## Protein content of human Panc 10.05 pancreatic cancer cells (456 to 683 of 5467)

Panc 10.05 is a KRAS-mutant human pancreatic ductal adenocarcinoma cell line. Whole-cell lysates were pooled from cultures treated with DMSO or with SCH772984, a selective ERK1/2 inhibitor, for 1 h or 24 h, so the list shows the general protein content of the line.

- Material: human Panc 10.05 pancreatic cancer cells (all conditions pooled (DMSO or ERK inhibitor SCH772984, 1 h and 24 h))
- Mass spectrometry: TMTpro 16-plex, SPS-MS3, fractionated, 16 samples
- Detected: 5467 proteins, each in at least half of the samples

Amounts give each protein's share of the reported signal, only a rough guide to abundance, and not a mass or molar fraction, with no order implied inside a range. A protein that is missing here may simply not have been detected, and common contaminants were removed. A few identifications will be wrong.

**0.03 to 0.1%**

| Gene | Accession | Name |
| --- | --- | --- |
| ACO1 | P21399 | Cytoplasmic aconitate hydratase |
| ACSL4 | O60488 | Long-chain-fatty-acid--CoA ligase 4 |
| ACTR2 | P61160 | Actin-related protein 2 |
| ADH5 | P11766 | Alcohol dehydrogenase class-3 |
| AFG3L2 | Q9Y4W6 | Mitochondrial inner membrane m-AAA protease component AFG3L2 |
| ANP32B | Q92688 | Acidic leucine-rich nuclear phosphoprotein 32 family member B |
| ARPC2 | O15144 | Actin-related protein 2/3 complex subunit 2 |
| ATL3 | Q6DD88 | Atlastin-3 |
| ATP6V1A | P38606 | V-type proton ATPase catalytic subunit A |
| BCAP31 | P51572 | B-cell receptor-associated protein 31 |
| BPNT1 | O95861 | 3'(2'),5'-bisphosphate nucleotidase 1 |
| CACYBP | Q9HB71 | Calcyclin-binding protein |
| CAPRIN1 | Q14444 | Caprin-1 |
| CAPZA1 | P52907 | F-actin-capping protein subunit alpha-1 |
| CDK1 | P06493 | Cyclin-dependent kinase 1 |
| CGN | Q9P2M7 | Cingulin |
| CNDP2 | Q96KP4 | Cytosolic non-specific dipeptidase |
| CPSF1 | Q10570 | Cleavage and polyadenylation specificity factor subunit 1 |
| DCTN1 | Q14203 | Dynactin subunit 1 |
| DDAH1 | O94760 | N(G),N(G)-dimethylarginine dimethylaminohydrolase 1 |
| DDB1 | Q16531 | DNA damage-binding protein 1 |
| DDX6 | P26196 | Probable ATP-dependent RNA helicase DDX6 |
| DEK | P35659 | Protein DEK |
| DNAAF5 | Q86Y56 | Dynein axonemal assembly factor 5 |
| DNAJA2 | O60884 | DnaJ homolog subfamily A member 2 |
| DNAJB1 | P25685 | DnaJ homolog subfamily B member 1 |
| DPP3 | Q9NY33 | Dipeptidyl peptidase 3 |
| DRG1 | Q9Y295 | Developmentally-regulated GTP-binding protein 1 |
| DSG2 | Q14126 | Desmoglein-2 |
| DSTN | P60981 | Destrin |
| DUT | P33316 | Deoxyuridine 5'-triphosphate nucleotidohydrolase, mitochondrial |
| EHD1 | Q9H4M9 | EH domain-containing protein 1 |
| EIF3B | P55884 | Eukaryotic translation initiation factor 3 subunit B |
| EIF3M | Q7L2H7 | Eukaryotic translation initiation factor 3 subunit M |
| EIF6 | P56537 | Eukaryotic translation initiation factor 6 |
| EPB41L2 | O43491 | Band 4.1-like protein 2 |
| ESD | P10768 | S-formylglutathione hydrolase |
| ETF1 | P62495 | Eukaryotic peptide chain release factor subunit 1 |
| ETFB | P38117 | Electron transfer flavoprotein subunit beta |
| EVPL | Q92817 | Envoplakin |
| EZH2 | Q15910 | Histone-lysine N-methyltransferase EZH2 |
| F3 | P13726 | Tissue factor |
| FARSB | Q9NSD9 | Phenylalanine--tRNA ligase beta subunit |
| FSCN1 | Q16658 | Fascin |
| GALNT7 | Q86SF2 | N-acetylgalactosaminyltransferase 7 |
| GPRC5A | Q8NFJ5 | Retinoic acid-induced protein 3 |
| GRPEL1 | Q9HAV7 | GrpE protein homolog 1, mitochondrial |
| GSPT1 | P15170 | Eukaryotic peptide chain release factor GTP-binding subunit ERF3A |
| HADH | Q16836 | Hydroxyacyl-coenzyme A dehydrogenase, mitochondrial |
| HNRNPF | P52597 | Heterogeneous nuclear ribonucleoprotein F |
| HNRNPUL1 | Q9BUJ2 | Heterogeneous nuclear ribonucleoprotein U-like protein 1 |
| HSD17B4 | P51659 | Peroxisomal multifunctional enzyme type 2 |
| IFIT1 | P09914 | Antiviral innate immune response effector IFIT1 |
| IFIT2 | P09913 | Interferon-induced protein with tetratricopeptide repeats 2 |
| IPO9 | Q96P70 | Importin-9 |
| ISG15 | P05161 | Ubiquitin-like protein ISG15 |
| ITGB1 | P05556 | Integrin beta-1 |
| ITPR3 | Q14573 | Inositol 1,4,5-trisphosphate-gated calcium channel ITPR3 |
| KIF5B | P33176 | Kinesin-1 heavy chain |
| LETM1 | O95202 | Mitochondrial proton/calcium exchanger protein |
| LIMA1 | Q9UHB6 | LIM domain and actin-binding protein 1 |
| MDH1 | P40925 | Malate dehydrogenase, cytoplasmic |
| MYO1C | O00159 | Unconventional myosin-Ic |
| NAMPT | P43490 | Nicotinamide phosphoribosyltransferase |
| NAT10 | Q9H0A0 | RNA cytidine acetyltransferase |
| NCAPD2 | Q15021 | Condensin complex subunit 1 |
| NCEH1 | Q6PIU2 | Neutral cholesterol ester hydrolase 1 |
| NIT2 | Q9NQR4 | Omega-amidase NIT2 |
| NOP2 | P46087 | 28S rRNA (cytosine(4447)-C(5))-methyltransferase |
| NSUN2 | Q08J23 | RNA cytosine C(5)-methyltransferase NSUN2 |
| NUP214 | P35658 | Nuclear pore complex protein Nup214 |
| OTUB1 | Q96FW1 | Ubiquitin thioesterase OTUB1 |
| PARK7 | Q99497 | Parkinson disease protein 7 |
| PDCD11 | Q14690 | Protein RRP5 homolog |
| PDS5A | Q29RF7 | Sister chromatid cohesion protein PDS5 homolog A |
| PGM1 | P36871 | Phosphoglucomutase-1 |
| PNPT1 | Q8TCS8 | Polyribonucleotide nucleotidyltransferase 1, mitochondrial |
| PPM1G | O15355 | Protein phosphatase 1G |
| PSIP1 | O75475 | PC4 and SFRS1-interacting protein |
| PSMA4 | P25789 | Proteasome subunit alpha type-4 |
| PSMB1 | P20618 | Proteasome subunit beta type-1 |
| PSMC1 | P62191 | 26S proteasome regulatory subunit 4 |
| PSMC2 | P35998 | 26S proteasome regulatory subunit 7 |
| PSMC3 | P17980 | 26S proteasome regulatory subunit 6A |
| PSMD1 | Q99460 | 26S proteasome non-ATPase regulatory subunit 1 |
| PSMD13 | Q9UNM6 | 26S proteasome non-ATPase regulatory subunit 13 |
| PSMD3 | O43242 | 26S proteasome non-ATPase regulatory subunit 3 |
| PSMD5 | Q16401 | 26S proteasome non-ATPase regulatory subunit 5 |
| PTGES2 | Q9H7Z7 | Prostaglandin E synthase 2 |
| PTPN11 | Q06124 | Tyrosine-protein phosphatase non-receptor type 11 |
| PUF60 | Q9UHX1 | Poly(U)-binding-splicing factor PUF60 |
| RAB11A | P62491 | Ras-related protein Rab-11A |
| RAC1/RAC3 | P63000 | Ras-related C3 botulinum toxin substrate 1 |
| RAD23B | P54727 | UV excision repair protein RAD23 homolog B |
| RBBP7 | Q16576 | Histone-binding protein RBBP7 |
| RBSN | Q9H1K0 | Rabenosyn-5 |
| RCC1 | P18754 | Regulator of chromosome condensation |
| RCN1 | Q15293 | Reticulocalbin-1 |
| RHOA | P61586 | Transforming protein RhoA |
| RPL9 | P32969 | Large ribosomal subunit protein uL6 |
| RPN2 | P04844 | Dolichyl-diphosphooligosaccharide--protein glycosyltransferase subunit 2 |
| RPS10 | P46783 | Small ribosomal subunit protein eS10 |
| RPS18 | P62269 | Small ribosomal subunit protein uS13 |
| RPS20 | P60866 | Small ribosomal subunit protein uS10 |
| SEPTIN2 | Q15019 | Septin-2 |
| SEPTIN7 | Q16181 | Septin-7 |
| SF3B2 | Q13435 | Splicing factor 3B subunit 2 |
| SHMT2 | P34897 | Serine hydroxymethyltransferase, mitochondrial |
| SHTN1 | A0MZ66 | Shootin-1 |
| SLC25A24 | Q6NUK1 | Mitochondrial adenyl nucleotide antiporter SLC25A24 |
| SMARCA5 | O60264 | SWI/SNF-related matrix-associated actin-dependent regulator of chromatin subfamily A member 5 |
| SMC2 | O95347 | Structural maintenance of chromosomes protein 2 |
| SMC3 | Q9UQE7 | Structural maintenance of chromosomes protein 3 |
| SRP68 | Q9UHB9 | Signal recognition particle subunit SRP68 |
| SRSF1 | Q07955 | Serine/arginine-rich splicing factor 1 |
| SSBP1 | Q04837 | Single-stranded DNA-binding protein, mitochondrial |
| ST13/ST13P5/ST13P4 | P50502 | Hsc70-interacting protein |
| TFRC | P02786 | Transferrin receptor protein 1 |
| THOP1 | P52888 | Thimet oligopeptidase |
| TM9SF2 | Q99805 | Transmembrane 9 superfamily member 2 |
| TMOD3 | Q9NYL9 | Tropomodulin-3 |
| TMSB4X | P62328 | Thymosin beta-4 |
| TNKS1BP1 | Q9C0C2 | 182 kDa tankyrase-1-binding protein |
| TOMM70 | O94826 | Mitochondrial import receptor subunit TOM70 |
| TPD52 | P55327 | Tumor protein D52 |
| TPD52L2 | O43399 | Tumor protein D54 |
| TSN | Q15631 | Translin |
| UBA6 | A0AVT1 | Ubiquitin-like modifier-activating enzyme 6 |
| UBE2L3 | P68036 | Ubiquitin-conjugating enzyme E2 L3 |
| UBE2N/UBE2NL | P61088 | Ubiquitin-conjugating enzyme E2 N |
| USP5 | P45974 | Ubiquitin carboxyl-terminal hydrolase 5 |
| USP9X | Q93008 | Ubiquitin carboxyl-terminal hydrolase 9X |
| YWHAB | P31946 | 14-3-3 protein beta/alpha |

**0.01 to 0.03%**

| Gene | Accession | Name |
| --- | --- | --- |
| ADK | P55263 | Adenosine kinase |
| AK2 | P54819 | Adenylate kinase 2, mitochondrial |
| ALDOC | P09972 | Fructose-bisphosphate aldolase C |
| ANXA11 | P50995 | Annexin A11 |
| AP2A1 | O95782 | AP-2 complex subunit alpha-1 |
| AP3B1 | O00203 | AP-3 complex subunit beta-1 |
| AP3D1 | O14617 | AP-3 complex subunit delta-1 |
| APEX1 | P27695 | DNA repair nuclease/redox regulator APEX1 |
| BRIX1 | Q8TDN6 | Ribosome biogenesis protein BRX1 homolog |
| BTF3L4 | Q96K17 | Transcription factor BTF3 homolog 4 |
| CAPZB | P47756 | F-actin-capping protein subunit beta |
| CHMP4B | Q9H444 | Charged multivesicular body protein 4b |
| CHORDC1 | Q9UHD1 | Cysteine and histidine-rich domain-containing protein 1 |
| CLIP1 | P30622 | CAP-Gly domain-containing linker protein 1 |
| COTL1 | Q14019 | Coactosin-like protein |
| COX5A | P20674 | Cytochrome c oxidase subunit 5A, mitochondrial |
| DDX60 | Q8IY21 | Probable ATP-dependent RNA helicase DDX60 |
| DHX29 | Q7Z478 | ATP-dependent RNA helicase DHX29 |
| DNM2 | P50570 | Dynamin-2 |
| DNMT1 | P26358 | DNA (cytosine-5)-methyltransferase 1 |
| EHD4 | Q9H223 | EH domain-containing protein 4 |
| EIF2A | Q9BY44 | Eukaryotic translation initiation factor 2A |
| EIF2S1 | P05198 | Eukaryotic translation initiation factor 2 subunit 1 |
| EIF3G | O75821 | Eukaryotic translation initiation factor 3 subunit G |
| EIF4H | Q15056 | Eukaryotic translation initiation factor 4H |
| EPPK1 | P58107 | Epiplakin |
| ERAP1 | Q9NZ08 | Endoplasmic reticulum aminopeptidase 1 |
| ESYT1 | Q9BSJ8 | Extended synaptotagmin-1 |
| FEN1 | P39748 | Flap endonuclease 1 |
| GDI1 | P31150 | Rab GDP dissociation inhibitor alpha |
| GET3 | O43681 | ATPase GET3 |
| GFM1 | Q96RP9 | Elongation factor G, mitochondrial |
| GIPC1 | O14908 | PDZ domain-containing protein GIPC1 |
| GRHPR | Q9UBQ7 | Glyoxylate reductase/hydroxypyruvate reductase |
| HADHB | P55084 | Trifunctional enzyme subunit beta, mitochondrial |
| HCFC1 | P51610 | Host cell factor 1 |
| HMGB2 | P26583 | High mobility group protein B2 |
| HNRNPUL2 | Q1KMD3 | Heterogeneous nuclear ribonucleoprotein U-like protein 2 |
| HTT | P42858 | Huntingtin |
| KCNK5 | O95279 | Potassium channel subfamily K member 5 |
| LARP1 | Q6PKG0 | La-related protein 1 |
| LRRFIP1 | Q32MZ4 | Leucine-rich repeat flightless-interacting protein 1 |
| LUC7L2 | Q9Y383 | Putative RNA-binding protein Luc7-like 2 |
| MAGOHB | Q96A72 | Protein mago nashi homolog 2 |
| MCTS1 | Q9ULC4 | Malignant T-cell-amplified sequence 1 |
| MRPL47 | Q9HD33 | Large ribosomal subunit protein uL29m |
| MSH6 | P52701 | DNA mismatch repair protein Msh6 |
| MTDH | Q86UE4 | Protein LYRIC |
| MYBBP1A | Q9BQG0 | Myb-binding protein 1A |
| NANS | Q9NR45 | N-acetylneuraminate-9-phosphate synthase |
| NMT1 | P30419 | Glycylpeptide N-tetradecanoyltransferase 1 |
| NOP58 | Q9Y2X3 | Nucleolar protein 58 |
| NPAT | Q14207 | Protein NPAT |
| NRDC | O43847 | Nardilysin |
| NUDT5 | Q9UKK9 | ADP-sugar pyrophosphatase |
| NUP153 | P49790 | Nuclear pore complex protein Nup153 |
| NUP98 | P52948 | Nuclear pore complex protein Nup98-Nup96 |
| OAS2 | P29728 | 2'-5'-oligoadenylate synthase 2 |
| OSBP | P22059 | Oxysterol-binding protein 1 |
| PAK2 | Q13177 | Serine/threonine-protein kinase PAK 2 |
| PFDN5 | Q99471 | Prefoldin subunit 5 |
| PKN2 | Q16513 | Serine/threonine-protein kinase N2 |
| PKP2 | Q99959 | Plakophilin-2 |
| PSMC4 | P43686 | 26S proteasome regulatory subunit 6B |
| PSMC5 | P62195 | 26S proteasome regulatory subunit 8 |
| PSME3 | P61289 | Proteasome activator complex subunit 3 |
| RAB3GAP2 | Q9H2M9 | Rab3 GTPase-activating protein non-catalytic subunit |
| RANGAP1 | P46060 | Ran GTPase-activating protein 1 |
| RBM47 | A0AV96 | RNA-binding protein 47 |
| RFC5 | P40937 | Replication factor C subunit 5 |
| RPL14 | P50914 | Large ribosomal subunit protein eL14 |
| RPL36A | P83881 | Large ribosomal subunit protein eL42 |
| RPL37 | P61927 | Large ribosomal subunit protein eL37 |
| RPS12 | P25398 | Small ribosomal subunit protein eS12 |
| RPS15A | P62244 | Small ribosomal subunit protein uS8 |
| RPS26/RPS26P11 | P62854 | Small ribosomal subunit protein eS26 |
| RPS7 | P62081 | Small ribosomal subunit protein eS7 |
| RTN4 | Q9NQC3 | Reticulon-4 |
| SAMD9 | Q5K651 | Sterile alpha motif domain-containing protein 9 |
| SCFD1 | Q8WVM8 | Sec1 family domain-containing protein 1 |
| SMAP | O00193 | Small acidic protein |
| SMU1 | Q2TAY7 | WD40 repeat-containing protein SMU1 |
| SNU13 | P55769 | NHP2-like protein 1 |
| SPATS2L | Q9NUQ6 | SPATS2-like protein |
| SQSTM1 | Q13501 | Sequestosome-1 |
| SRSF9 | Q13242 | Serine/arginine-rich splicing factor 9 |
| STRAP | Q9Y3F4 | Serine-threonine kinase receptor-associated protein |
| SZRD1 | Q7Z422 | SUZ RNA-binding domain-containing |
| TOP2A | P11388 | DNA topoisomerase 2-alpha |
| U2AF2 | P26368 | Splicing factor U2AF 65 kDa subunit |
| UBE2I | P63279 | SUMO-conjugating enzyme UBC9 |
| USO1 | O60763 | General vesicular transport factor p115 |
| XPOT | O43592 | Exportin-T |
| YBX1 | P67809 | Y-box-binding protein 1 |
| ZYX | Q15942 | Zyxin |